== Sybu, Syntabulin, Mus musculus ==

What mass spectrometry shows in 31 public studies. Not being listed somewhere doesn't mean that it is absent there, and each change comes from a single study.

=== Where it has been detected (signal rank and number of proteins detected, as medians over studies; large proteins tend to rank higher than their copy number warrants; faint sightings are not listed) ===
astrocytes: #2600 of 6200 (1 study)
hepatoma cells: #3900 of 8600 (1 study)
primary neurons: #4200 of 9200 (1 study)
mini-oocytes: #3500 of 6000 (1 study)
dorsal root ganglion: #4300 of 8800 (2 studies, 3700 to 5000)
striatum: #4400 of 8300 (2 studies, 3400 to 5500)
cerebral cortex: #4300 of 7500 (2 studies, 3900 to 4700)
cortical neurons: #4200 of 6900 (3 studies, 3600 to 4300)
hippocampal neurons: #4700 of 8000 (1 study)
brain: #4700 of 7700 (8 studies, middle half 4100 to 5400)
hippocampus: #4800 of 7500 (2 studies, 4600 to 5000)
cerebellum: #4600 of 7000 (2 studies, 4600 to 4700)
spinal cord stem cell cultures: #5300 of 7700 (1 study)

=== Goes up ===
oocyte-like cells (mini-oocytes) induced in culture from mouse embryonic stem cells vs fully grown oocytes collected from ovaries of mice; 4F mini-oocytes (day 21) vs in vivo fully grown oocytes: 9.9x (n=3)

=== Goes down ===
brain of C57BL/6J mice; 4 weeks vs 1 week of age: 1.6x (n=9)

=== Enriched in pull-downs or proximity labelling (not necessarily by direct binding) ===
streptavidin pull-downs of biotinylated proteins from cortex of adult mice with astrocyte-specific AAV expression; astrocyte TurboID pull-down vs tdTomato control pull-down, both LPS-injected: quantified only in TurboID LPS (n=3)
immunoprecipitates from brain hemispheres of newborn (P0) mice; anti-MYT1L pull-down vs IgG control, in wild-type mice: quantified only in WT MYT1L IP (n=3)
immunoprecipitates from brain hemispheres of newborn (P0) mice; anti-MYT1L pull-down vs IgG control, in homozygous Myt1l mutant mice: quantified only in HOM MYT1L IP (n=3)

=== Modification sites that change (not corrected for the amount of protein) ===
S199 phosphorylation (Q8BHS8): hippocampus of adult male C57BL/6N mice; pilocarpine-induced status epilepticus vs mock treatment, both 24 h after, diazepam given to both: 1.5x lower (n=4)
S54 phosphorylation (Q8BHS8): hippocampus of adult male C57BL/6N mice; pilocarpine-induced status epilepticus vs mock treatment, both 4 h after, diazepam given to both: 1.5x lower (n=4)
S549 phosphorylation (Q8BHS8): mouse 3T3-L1 adipocytes differentiated in culture; chronic insulin vs untreated, both insulin-stimulated: 2.6x lower (n=4)
S552 phosphorylation (Q8BHS8): mouse 3T3-L1 adipocytes differentiated in culture; chronic insulin vs untreated, both insulin-stimulated: 2.4x lower (n=4)